== Newly secreted proteins in conditioned medium of human NB-19 neuroblastoma cells (1 to 251 of 754) ==

NB-19 is a human neuroblastoma cell line with MYCN amplification. Cells transfected with a non-targeting control siRNA were grown in normal serum-containing medium and pulse-labelled with heavy amino acids plus a clickable amino-acid analogue. Newly made proteins released into the medium were then enriched by click chemistry, which keeps them apart from the abundant serum proteins already there.

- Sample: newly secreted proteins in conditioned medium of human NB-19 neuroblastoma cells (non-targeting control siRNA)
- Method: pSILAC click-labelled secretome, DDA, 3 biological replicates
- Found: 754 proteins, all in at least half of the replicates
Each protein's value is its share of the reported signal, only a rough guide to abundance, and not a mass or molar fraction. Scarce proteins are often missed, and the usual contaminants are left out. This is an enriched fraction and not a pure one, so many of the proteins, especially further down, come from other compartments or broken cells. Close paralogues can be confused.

1. CHGA – Chromogranin-A	250000 ppm
2. IGFBP2 – Insulin-like growth factor-binding protein 2	110000 ppm
3. CLSTN1 – Calsyntenin-1	53000 ppm
4. DBH – Dopamine beta-hydroxylase	47000 ppm
5. CHGB – Secretogranin-1	43000 ppm
6. CPE – Carboxypeptidase E	33000 ppm
7. SCG3 – Secretogranin-3	32000 ppm
8. IGFBPL1 – Insulin-like growth factor-binding protein-like 1	31000 ppm
9. SCG2 – Secretogranin-2	28000 ppm
10. FBLN1 – Fibulin-1	26000 ppm
11. MMP2 – 72 kDa type IV collagenase	23000 ppm
12. APP – Amyloid-beta precursor protein	20000 ppm
13. APOE – Apolipoprotein E	15000 ppm
14. CLSTN3 – Calsyntenin-3	11000 ppm
15. DNAJB11 – DnaJ homolog subfamily B member 11	9000 ppm
16. COL6A1 – Collagen alpha-1(VI) chain	8900 ppm
17. IGFBP4 – Insulin-like growth factor-binding protein 4	7900 ppm
18. SDF4 – 45 kDa calcium-binding protein	7900 ppm
19. DAG1 – Dystroglycan 1	7700 ppm
20. NUCB1 – Nucleobindin-1	7200 ppm
21. GAPDH – Glyceraldehyde-3-phosphate dehydrogenase	7100 ppm
22. PSAP – Prosaposin	6800 ppm
23. QSOX1 – Sulfhydryl oxidase 1	6100 ppm
24. TIMP2 – Metalloproteinase inhibitor 2	6100 ppm
25. FN1 – Fibronectin	5800 ppm
26. CARTPT – Cocaine- and amphetamine-regulated transcript protein	5600 ppm
27. PAM – Peptidyl-glycine alpha-amidating monooxygenase	5200 ppm
28. HSPA1B – Heat shock 70 kDa protein 1B	5200 ppm
29. ACTB – Actin, cytoplasmic 1	5000 ppm
30. NELL2 – Protein kinase C-binding protein NELL2	4600 ppm
31. CLSTN2 – Calsyntenin-2	4400 ppm
32. EMILIN1 – EMILIN-1	4200 ppm
33. HSPA8 – Heat shock cognate 71 kDa protein	4100 ppm
34. PKM – Pyruvate kinase PKM	3700 ppm
35. CST3 – Cystatin-C	3600 ppm
36. ENO1 – Alpha-enolase	3200 ppm
37. COL4A2 – Collagen alpha-2(IV) chain	3100 ppm
38. VGF – Neurosecretory protein VGF	2900 ppm
39. GAL – Galanin peptides	2800 ppm
40. COCH – Cochlin	2700 ppm
41. GRN – Progranulin	2600 ppm
42. L1CAM – Neural cell adhesion molecule L1	2500 ppm
43. HSP90AA1 – Heat shock protein HSP 90-alpha	2500 ppm
44. SCG5 – Neuroendocrine protein 7B2	2500 ppm
45. SPARC – SPARC	2400 ppm
46. PLTP – Phospholipid transfer protein	2300 ppm
47. SFRP1 – Secreted frizzled-related protein 1	2300 ppm
48. HNRNPA2B1 – Heterogeneous nuclear ribonucleoproteins A2/B1	2100 ppm
49. GGH – Gamma-glutamyl hydrolase	2100 ppm
50. TPI1 – Triosephosphate isomerase	2000 ppm
51. MINPP1 – Multiple inositol polyphosphate phosphatase 1	1900 ppm
52. DLK1 – Protein delta homolog 1	1900 ppm
53. FAM3C – Protein FAM3C	1800 ppm
54. TIMP1 – Metalloproteinase inhibitor 1	1700 ppm
55. LAMC1 – Laminin subunit gamma-1	1700 ppm
56. PTPRF – Receptor-type tyrosine-protein phosphatase F	1700 ppm
57. NFASC – Neurofascin	1600 ppm
58. NME1 – Nucleoside diphosphate kinase A	1500 ppm
59. VEGFA – Vascular endothelial growth factor A, long form	1500 ppm
60. UCHL1 – Ubiquitin carboxyl-terminal hydrolase isozyme L1	1400 ppm
61. HSPA13 – Heat shock 70 kDa protein 13	1400 ppm
62. YWHAE – 14-3-3 protein epsilon	1400 ppm
63. CDH2 – Cadherin-2	1400 ppm
64. PXDN – Peroxidasin homolog	1300 ppm
65. LDHB – L-lactate dehydrogenase B chain	1300 ppm
66. STMN1 – Stathmin	1300 ppm
67. FSTL5 – Follistatin-related protein 5	1200 ppm
68. FMOD – Fibromodulin	1200 ppm
69. ALDOA – Fructose-bisphosphate aldolase A	1200 ppm
70. HSP90AB1 – Heat shock protein HSP 90-beta	1200 ppm
71. LGMN – Legumain	1100 ppm
72. SERPINF1 – Pigment epithelium-derived factor	1100 ppm
73. HSPG2 – Basement membrane-specific heparan sulfate proteoglycan core protein	1100 ppm
74. APLP1 – Amyloid beta precursor like protein 1	1100 ppm
75. LAMA5 – Laminin subunit alpha-5	1000 ppm
76. LAMA1 – Laminin subunit alpha-1	1000 ppm
77. TUBA1B – Tubulin alpha-1B chain	1000 ppm
78. CLEC11A – C-type lectin domain family 11 member A	1000 ppm
79. ADAM10 – Disintegrin and metalloproteinase domain-containing protein 10	990 ppm
80. YWHAZ – 14-3-3 protein zeta/delta	920 ppm
81. SFPQ – Splicing factor, proline- and glutamine-rich	840 ppm
82. EEF1A1 – Elongation factor 1-alpha 1	810 ppm
83. APLP2 – Amyloid beta precursor like protein 2	730 ppm
84. FBN1 – Fibrillin-1	720 ppm
85. CFL1 – Cofilin-1	720 ppm
86. VCP – Transitional endoplasmic reticulum ATPase	710 ppm
87. ATP6AP2 – Renin receptor	690 ppm
88. PGK1 – Phosphoglycerate kinase 1	690 ppm
89. ACTN1 – Alpha-actinin-1	690 ppm
90. LAMB1 – Laminin subunit beta-1	680 ppm
91. NELL1 – Protein kinase C-binding protein NELL1	680 ppm
92. DDX17 – Probable ATP-dependent RNA helicase DDX17	680 ppm
93. TAC3 – Tachykinin-3	660 ppm
94. DKK1 – Dickkopf-related protein 1	650 ppm
95. ST13 – Hsc70-interacting protein	650 ppm
96. SEMA3F – Semaphorin-3F	620 ppm
97. STC2 – Stanniocalcin-2	620 ppm
98. YWHAG – 14-3-3 protein gamma	610 ppm
99. SEZ6L – Seizure 6-like protein	610 ppm
100. TUBB – Tubulin beta chain	580 ppm
101. PGF – Placenta growth factor	580 ppm
102. NPM1 – Nucleophosmin	560 ppm
103. STC1 – Stanniocalcin-1	550 ppm
104. CNTN1 – Contactin-1	550 ppm
105. LMAN2 – Vesicular integral-membrane protein VIP36	550 ppm
106. CLU – Clusterin	540 ppm
107. LFNG – Beta-1,3-N-acetylglucosaminyltransferase lunatic fringe	540 ppm
108. ILF3 – Interleukin enhancer-binding factor 3	530 ppm
109. GALNT2 – Polypeptide N-acetylgalactosaminyltransferase 2	520 ppm
110. FUBP1 – Far upstream element-binding protein 1	510 ppm
111. EEF2 – Elongation factor 2	500 ppm
112. YWHAQ – 14-3-3 protein theta	490 ppm
113. CUTA – Protein CutA	490 ppm
114. DSG2 – Desmoglein-2	480 ppm
115. FRZB – Secreted frizzled-related protein 3	480 ppm
116. AEBP1 – Adipocyte enhancer-binding protein 1	470 ppm
117. PFN1 – Profilin-1	470 ppm
118. ADAMTS3 – A disintegrin and metalloproteinase with thrombospondin motifs 3	460 ppm
119. CRH – Corticoliberin	440 ppm
120. SEPTIN2 – Septin-2	440 ppm
121. SERPING1 – Plasma protease C1 inhibitor	430 ppm
122. ADAMTS1 – A disintegrin and metalloproteinase with thrombospondin motifs 1	430 ppm
123. STIP1 – Stress-induced-phosphoprotein 1	420 ppm
124. GLG1 – Golgi apparatus protein 1	410 ppm
125. VCAN – Versican core protein	410 ppm
126. CCDC80 – Coiled-coil domain-containing protein 80	400 ppm
127. METRNL – Meteorin-like protein	400 ppm
128. NCAN – Neurocan core protein	390 ppm
129. PCOLCE – Procollagen C-endopeptidase enhancer 1	390 ppm
130. OAF – Out at first protein homolog	390 ppm
131. EIF5A – Eukaryotic translation initiation factor 5A-1	380 ppm
132. IGFBP5 – Insulin-like growth factor-binding protein 5	380 ppm
133. SLC3A2 – Amino acid transporter heavy chain SLC3A2	380 ppm
134. FUS – RNA-binding protein FUS	370 ppm
135. PCOLCE2 – Procollagen C-endopeptidase enhancer 2	370 ppm
136. FBLN2 – Fibulin-2	340 ppm
137. HNRNPK – Heterogeneous nuclear ribonucleoprotein K	340 ppm
138. UNC5C – Netrin receptor UNC5C	340 ppm
139. SERPINE2 – Glia-derived nexin	340 ppm
140. VSTM2A – V-set and transmembrane domain-containing protein 2A	330 ppm
141. HNRNPA1 – Heterogeneous nuclear ribonucleoprotein A1	330 ppm
142. FABP5 – Fatty acid-binding protein 5	320 ppm
143. FSTL1 – Follistatin-related protein 1	320 ppm
144. HNRNPD – Heterogeneous nuclear ribonucleoprotein D0	310 ppm
145. DKK3 – Dickkopf-related protein 3	310 ppm
146. SEMA7A – Semaphorin-7A	300 ppm
147. PLAT – Tissue-type plasminogen activator	300 ppm
148. LTBP4 – Latent-transforming growth factor beta-binding protein 4	290 ppm
149. RBBP4 – Histone-binding protein RBBP4	290 ppm
150. GM2A – Ganglioside GM2 activator	290 ppm
151. CRTAC1 – Cartilage acidic protein 1	290 ppm
152. ARF3 – ADP-ribosylation factor 3	290 ppm
153. ADAMTS4 – A disintegrin and metalloproteinase with thrombospondin motifs 4	280 ppm
154. PARK7 – Parkinson disease protein 7	280 ppm
155. HMGB1 – High mobility group protein B1	270 ppm
156. CPXM1 – Probable carboxypeptidase X1	270 ppm
157. TAGLN2 – Transgelin-2	270 ppm
158. SPOCK1 – Testican-1	270 ppm
159. SCUBE1 – Signal peptide, CUB and EGF-like domain-containing protein 1	260 ppm
160. NCAM1 – Neural cell adhesion molecule 1	260 ppm
161. CALU – Calumenin	260 ppm
162. SLIT3 – Slit homolog 3 protein	260 ppm
163. NME2 – Nucleoside diphosphate kinase B	250 ppm
164. CNTFR – Ciliary neurotrophic factor receptor subunit alpha	250 ppm
165. GDI2 – Rab GDP dissociation inhibitor beta	240 ppm
166. LOXL3 – Lysyl oxidase homolog 3	240 ppm
167. KPNB1 – Importin subunit beta-1	240 ppm
168. SEPTIN7 – Septin-7	240 ppm
169. PARP1 – Poly [ADP-ribose] polymerase 1	240 ppm
170. RBMX – RNA-binding motif protein, X chromosome	240 ppm
171. CLTC – Clathrin heavy chain 1	240 ppm
172. QPCT – Glutaminyl-peptide cyclotransferase	230 ppm
173. SPON1 – Spondin-1	230 ppm
174. SPOCK3 – Testican-3	230 ppm
175. HNRNPC – Heterogeneous nuclear ribonucleoproteins C1/C2	230 ppm
176. SMOC1 – SPARC-related modular calcium-binding protein 1	230 ppm
177. TMEM130 – Transmembrane protein 130	230 ppm
178. VSTM2L – V-set and transmembrane domain-containing protein 2-like protein	220 ppm
179. CHST14 – Carbohydrate sulfotransferase 14	220 ppm
180. CRISPLD1 – Cysteine-rich secretory protein LCCL domain-containing 1	220 ppm
181. DNAJB9 – DnaJ homolog subfamily B member 9	220 ppm
182. BGN – Biglycan	210 ppm
183. COL18A1 – Collagen alpha-1(XVIII) chain	210 ppm
184. TKT – Transketolase	210 ppm
185. MDH2 – Malate dehydrogenase, mitochondrial	200 ppm
186. PTPRS – Receptor-type tyrosine-protein phosphatase S	200 ppm
187. RPLP2 – Large ribosomal subunit protein P2	200 ppm
188. NRP1 – Neuropilin-1	190 ppm
189. NUCB2 – Nucleobindin-2	190 ppm
190. PTBP1 – Polypyrimidine tract-binding protein 1	190 ppm
191. NCL – Nucleolin	190 ppm
192. PROS1 – Vitamin K-dependent protein S	190 ppm
193. SULF2 – Extracellular sulfatase Sulf-2	190 ppm
194. UBE2N – Ubiquitin-conjugating enzyme E2 N	190 ppm
195. EEF1D – Elongation factor 1-delta	180 ppm
196. EEF1G – Elongation factor 1-gamma	180 ppm
197. SERPINI1 – Neuroserpin	180 ppm
198. MDH1 – Malate dehydrogenase, cytoplasmic	170 ppm
199. NPY – Pro-neuropeptide Y	170 ppm
200. OLFM3 – Noelin-3	170 ppm
201. H2BC12 – Histone H2B type 1-K	170 ppm
202. ENO2 – Gamma-enolase	170 ppm
203. PGAM1 – Phosphoglycerate mutase 1	160 ppm
204. ATP6AP1 – V-type proton ATPase subunit S1	160 ppm
205. CDH13 – Cadherin-13	160 ppm
206. SDCBP – Syntenin-1	160 ppm
207. THBS3 – Thrombospondin-3	160 ppm
208. MFAP2 – Microfibrillar-associated protein 2	160 ppm
209. MXRA8 – Matrix remodeling-associated protein 8	160 ppm
210. LTBP3 – Latent-transforming growth factor beta-binding protein 3	160 ppm
211. CTSC – Dipeptidyl peptidase 1	150 ppm
212. EPHA7 – Ephrin type-A receptor 7	150 ppm
213. IGF2R – Cation-independent mannose-6-phosphate receptor	150 ppm
214. GPC6 – Glypican-6	150 ppm
215. YBX1 – Y-box-binding protein 1	150 ppm
216. GLA – Alpha-galactosidase A	150 ppm
217. NACA – Nascent polypeptide-associated complex subunit alpha, muscle-specific form	150 ppm
218. MAPRE1 – Microtubule-associated protein RP/EB family member 1	140 ppm
219. H4C1 – Histone H4	140 ppm
220. LOXL1 – Lysyl oxidase homolog 1	140 ppm
221. NUDC – Nuclear migration protein nudC	140 ppm
222. NOMO2 – BOS complex subunit NOMO2	140 ppm
223. LDHA – L-lactate dehydrogenase A chain	140 ppm
224. YWHAB – 14-3-3 protein beta/alpha	140 ppm
225. CHST11 – Carbohydrate sulfotransferase 11	140 ppm
226. HMGB2 – High mobility group protein B2	130 ppm
227. SST – Somatostatin	130 ppm
228. FRAS1 – Extracellular matrix organizing protein FRAS1	130 ppm
229. CHID1 – Chitinase domain-containing protein 1	130 ppm
230. GPX3 – Glutathione peroxidase 3	130 ppm
231. CKB – Creatine kinase B-type	130 ppm
232. B4GALT4 – Beta-1,4-galactosyltransferase 4	130 ppm
233. OLFM1 – Noelin	130 ppm
234. G3BP1 – Ras GTPase-activating protein-binding protein 1	120 ppm
235. NECTIN1 – Nectin-1	120 ppm
236. EEF1B2 – Elongation factor 1-beta	120 ppm, detected in 2 of 3
237. TGFB1 – Transforming growth factor beta-1 proprotein	120 ppm
238. LUC7L2 – Putative RNA-binding protein Luc7-like 2	110 ppm
239. CTNNB1 – Catenin beta-1	110 ppm
240. COLEC11 – Collectin-11	110 ppm
241. BTD – Biotinidase	110 ppm
242. P4HB – Protein disulfide-isomerase	110 ppm
243. PPIB – Peptidyl-prolyl cis-trans isomerase B	110 ppm
244. PPA1 – Inorganic pyrophosphatase	110 ppm
245. SRSF7 – Serine/arginine-rich splicing factor 7	110 ppm
246. GRB2 – Growth factor receptor-bound protein 2	110 ppm
247. GPC1 – Glypican-1	110 ppm
248. EEF1A2 – Elongation factor 1-alpha 2	110 ppm
249. IDS – Iduronate 2-sulfatase	110 ppm
250. CTSF – Cathepsin F	110 ppm
251. EZR – Ezrin	100 ppm

Chromogranin A tops the list, followed by IGFBP2, calsyntenin-1, dopamine beta-hydroxylase and several secretogranins. Together these mark a catecholaminergic neuroendocrine secretory phenotype. Extracellular matrix components such as fibulin-1, collagens IV and VI, fibronectin and MMP2 are also prominent, alongside some cytosolic proteins that probably arrive in vesicles or through cell leakage.